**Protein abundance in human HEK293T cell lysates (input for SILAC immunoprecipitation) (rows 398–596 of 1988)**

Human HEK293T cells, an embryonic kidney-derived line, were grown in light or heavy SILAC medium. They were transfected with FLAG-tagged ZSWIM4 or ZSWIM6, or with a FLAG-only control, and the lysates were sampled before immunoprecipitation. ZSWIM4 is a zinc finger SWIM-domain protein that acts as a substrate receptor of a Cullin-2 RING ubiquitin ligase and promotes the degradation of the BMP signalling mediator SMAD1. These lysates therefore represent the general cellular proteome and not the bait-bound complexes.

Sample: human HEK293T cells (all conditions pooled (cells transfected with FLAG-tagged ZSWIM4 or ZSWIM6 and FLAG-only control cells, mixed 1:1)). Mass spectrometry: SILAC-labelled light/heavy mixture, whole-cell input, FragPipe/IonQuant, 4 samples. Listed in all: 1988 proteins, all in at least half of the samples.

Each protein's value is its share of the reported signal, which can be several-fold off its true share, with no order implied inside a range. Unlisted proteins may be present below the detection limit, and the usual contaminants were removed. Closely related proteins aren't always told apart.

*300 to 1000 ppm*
Gene name	Protein
ACIN1	Apoptotic chromatin condensation inducer in the nucleus
AGFG1	Arf-GAP domain and FG repeat-containing protein 1
AIP	AH receptor-interacting protein
ATP5F1D	ATP synthase F(1) complex subunit delta, mitochondrial
CBX3	Chromobox protein homolog 3
CCDC6	Coiled-coil domain-containing protein 6
CCT5	T-complex protein 1 subunit epsilon
CLPP	ATP-dependent Clp protease proteolytic subunit, mitochondrial
COPS3	COP9 signalosome complex subunit 3
CTSD	Cathepsin D
DCP1A	mRNA-decapping enzyme 1A
DDAH1	N(G),N(G)-dimethylarginine dimethylaminohydrolase 1
DDT	D-dopachrome decarboxylase
DEK	Protein DEK
DIABLO	Diablo IAP-binding mitochondrial protein
ECHS1	Enoyl-CoA hydratase, mitochondrial
EIF4G1	Eukaryotic translation initiation factor 4 gamma 1
EPS15L1	Epidermal growth factor receptor substrate 15-like 1
FEN1	Flap endonuclease 1
FIP1L1	Pre-mRNA 3'-end-processing factor FIP1
FTH1	Ferritin heavy chain
GPALPP1	GPALPP motifs-containing protein 1
GTF2F1	General transcription factor IIF subunit 1
HBS1L	HBS1-like protein
HCFC1	Host cell factor 1
HEBP2	Heme-binding protein 2
HINT2	Adenosine 5'-monophosphoramidase HINT2
HNRNPA3	Heterogeneous nuclear ribonucleoprotein A3
HNRNPH1	Heterogeneous nuclear ribonucleoprotein H
HSD17B10	3-hydroxyacyl-CoA dehydrogenase type-2
HTATSF1	17S U2 SnRNP complex component HTATSF1
IGF2BP1	Insulin-like growth factor 2 mRNA-binding protein 1
IMMT	MICOS complex subunit MIC60
KTN1	Kinectin
LSM14A	Protein LSM14 homolog A
LUC7L2	Putative RNA-binding protein Luc7-like 2
LZIC	Protein LZIC
MAPK1	Mitogen-activated protein kinase 1
MESD	LRP chaperone MESD
MPST	3-mercaptopyruvate sulfurtransferase
MYL6	Myosin light polypeptide 6
NDUFAF4	NADH dehydrogenase [ubiquinone] 1 alpha subcomplex assembly factor 4
NENF	Neudesin
NHERF1	Na(+)/H(+) exchange regulatory cofactor NHE-RF1
PFDN1	Prefoldin subunit 1
PFDN6	Prefoldin subunit 6
PIN1	Peptidyl-prolyl cis-trans isomerase NIMA-interacting 1
PNN	Pinin
PPP1R11	E3 ubiquitin-protein ligase PPP1R11
PPP1R14B	Protein phosphatase 1 regulatory subunit 14B
PPP1R8	Nuclear inhibitor of protein phosphatase 1
PPP2R1A	Serine/threonine-protein phosphatase 2A 65 kDa regulatory subunit A alpha isoform
PRCC	Proline-rich protein PRCC
PRDX4	Peroxiredoxin-4
PRDX6	Peroxiredoxin-6
PRPF40A	Pre-mRNA-processing factor 40 homolog A
PSMA5	Proteasome subunit alpha type-5
PSMD1	26S proteasome non-ATPase regulatory subunit 1
PSME3	Proteasome activator complex subunit 3
RAB7A	Ras-related protein Rab-7a
RPL27A	Large ribosomal subunit protein uL15
RPLP0	Large ribosomal subunit protein uL10
RPS29	Small ribosomal subunit protein uS14
RTCB	RNA-splicing ligase RtcB homolog
RWDD1	RWD domain-containing protein 1
SCAF4	SR-related and CTD-associated factor 4
SF3B2	Splicing factor 3B subunit 2
SGTA	Small glutamine-rich tetratricopeptide repeat-containing protein alpha
SH3BGRL3	SH3 domain-binding glutamic acid-rich-like protein 3
SMC4	Structural maintenance of chromosomes protein 4
SRPRB	Signal recognition particle receptor subunit beta
STOML2	Stomatin-like protein 2, mitochondrial
TCOF1	Treacle protein
TUBB4A	Tubulin beta-4A chain
UBAP2	Ubiquitin-associated protein 2
UBQLN1	Ubiquilin-1
VAMP2	Vesicle-associated membrane protein 2
ZPR1	Zinc finger protein ZPR1

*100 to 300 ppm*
Symbol	Name
AIMP1	Aminoacyl tRNA synthase complex-interacting multifunctional protein 1
AKT1S1	Proline-rich AKT1 substrate 1
ARF3	ADP-ribosylation factor 3
ARFGAP1	ADP-ribosylation factor GTPase-activating protein 1
ARPIN	Arpin
ATP1A1	Sodium/potassium-transporting ATPase subunit alpha-1
BOLA2	BolA-like protein 2
C3	Complement C3
CADM1	Cell adhesion molecule 1
CCAR1	Cell division cycle and apoptosis regulator protein 1
CCT4	T-complex protein 1 subunit delta
CD2BP2	CD2 antigen cytoplasmic tail-binding protein 2
CDK2	Cyclin-dependent kinase 2
CHMP4A	Charged multivesicular body protein 4a
CSRP2	Cysteine and glycine-rich protein 2
DHFR	Dihydrofolate reductase
EEA1	Early endosome antigen 1
EIF1AD	Probable RNA-binding protein EIF1AD
EIF3K	Eukaryotic translation initiation factor 3 subunit K
EIF4A1	Eukaryotic initiation factor 4A-I
EML4	Echinoderm microtubule-associated protein-like 4
ENY2	Transcription and mRNA export factor ENY2
EPB41L3	Band 4.1-like protein 3
EPS15	Epidermal growth factor receptor substrate 15
FAM50A	Protein FAM50A
GDI2	Rab GDP dissociation inhibitor beta
GID8	Glucose-induced degradation protein 8 homolog
GLOD4	Glyoxalase domain-containing protein 4
GMNN	Geminin
GNL3	Guanine nucleotide-binding protein-like 3
HDGFL2	Hepatoma-derived growth factor-related protein 2
HEXIM1	Protein HEXIM1
HIBADH	3-hydroxyisobutyrate dehydrogenase, mitochondrial
HSPA4L	Heat shock 70 kDa protein 4L
HSPB1	Heat shock protein beta-1
IKBKG	NF-kappa-B essential modulator
ILKAP	Integrin-linked kinase-associated serine/threonine phosphatase 2C
IMPA1	Inositol monophosphatase 1
ITGB1	Integrin beta-1
KIAA1143	Uncharacterized protein KIAA1143
KIF11	Kinesin-like protein KIF11
LAMP2	Lysosome-associated membrane glycoprotein 2
LASP1	LIM and SH3 domain protein 1
LSM1	U6 snRNA-associated Sm-like protein LSm1
MAP1B	Microtubule-associated protein 1B
MCFD2	Multiple coagulation factor deficiency protein 2
MCRIP1	Mapk-regulated corepressor-interacting protein 1
NANS	N-acetylneuraminate-9-phosphate synthase
NDUFS1	NADH-ubiquinone oxidoreductase 75 kDa subunit, mitochondrial
NOP16	Nucleolar protein 16
NOP2	28S rRNA (cytosine(4447)-C(5))-methyltransferase
NQO2	Ribosyldihydronicotinamide dehydrogenase [quinone]
NUCB1	Nucleobindin-1
NUP50	Nuclear pore complex protein Nup50
NUTF2	Nuclear transport factor 2
OLA1	Obg-like ATPase 1
PACSIN2	Protein kinase C and casein kinase substrate in neurons protein 2
PDLIM1	PDZ and LIM domain protein 1
PDLIM7	PDZ and LIM domain protein 7
PGM1	Phosphoglucomutase-1
PHPT1	14 kDa phosphohistidine phosphatase
PLRG1	Pleiotropic regulator 1
PNPO	Pyridoxine-5'-phosphate oxidase
PPIL3	Peptidyl-prolyl cis-trans isomerase-like 3
PPP1R12A	Protein phosphatase 1 regulatory subunit 12A
PPP1R2	Protein phosphatase inhibitor 2
PPP3R1	Calcineurin subunit B type 1
PSME1	Proteasome activator complex subunit 1
PSME3IP1	PSME3-interacting protein
PTBP1	Polypyrimidine tract-binding protein 1
PTPA	Serine/threonine-protein phosphatase 2A activator
RBBP7	Histone-binding protein RBBP7
RBM12	RNA-binding protein 12
RBM17	Splicing factor 45
RNF113A	E3 ubiquitin-protein ligase RNF113A
RNPS1	RNA-binding protein with serine-rich domain 1
RPL13	Large ribosomal subunit protein eL13
RPL27	Large ribosomal subunit protein eL27
RPL29	Large ribosomal subunit protein eL29
RPL8	Large ribosomal subunit protein uL2
RPN1	Dolichyl-diphosphooligosaccharide--protein glycosyltransferase subunit 1
RPRD1B	Regulation of nuclear pre-mRNA domain-containing protein 1B
RPS23	Small ribosomal subunit protein uS12
RPS7	Small ribosomal subunit protein eS7
RRBP1	Ribosome-binding protein 1
SCAMP1	Secretory carrier-associated membrane protein 1
SDCBP	Syntenin-1
SDF2L1	Stromal cell-derived factor 2-like protein 1
SEPTIN2	Septin-2
SFPQ	Splicing factor, proline- and glutamine-rich
SH3GLB1	Endophilin-B1
SHTN1	Shootin-1
SKP1	S-phase kinase-associated protein 1
SLC1A5	Neutral amino acid transporter B(0)
SNAP23	Synaptosomal-associated protein 23
SND1	Staphylococcal nuclease domain-containing protein 1
SNRPF	Small nuclear ribonucleoprotein F
SRRT	Serrate RNA effector molecule homolog
SRSF4	Serine/arginine-rich splicing factor 4
SRSF7	Serine/arginine-rich splicing factor 7
SSR1	Translocon-associated protein subunit alpha
SUCLG1	Succinate--CoA ligase [ADP/GDP-forming] subunit alpha, mitochondrial
TACC3	Transforming acidic coiled-coil-containing protein 3
TCERG1	Transcription elongation regulator 1
TIMM10	Mitochondrial import inner membrane translocase subunit Tim10
TLN1	Talin-1
TXLNG	Gamma-taxilin
U2SURP	U2 snRNP-associated SURP motif-containing protein
UBA2	SUMO-activating enzyme subunit 2
UBE2G1	Ubiquitin-conjugating enzyme E2 G1
UBE2L3	Ubiquitin-conjugating enzyme E2 L3
UBFD1	Ubiquitin domain-containing protein UBFD1
UFM1	Ubiquitin-fold modifier 1
UPF3B	Regulator of nonsense transcripts 3B
USO1	General vesicular transport factor p115
USP10	Ubiquitin carboxyl-terminal hydrolase 10
VAPA	Vesicle-associated membrane protein-associated protein A
VBP1	Prefoldin subunit 3
WDR44	WD repeat-containing protein 44
YTHDF3	YTH domain-containing family protein 3
ZC3H15	Zinc finger CCCH domain-containing protein 15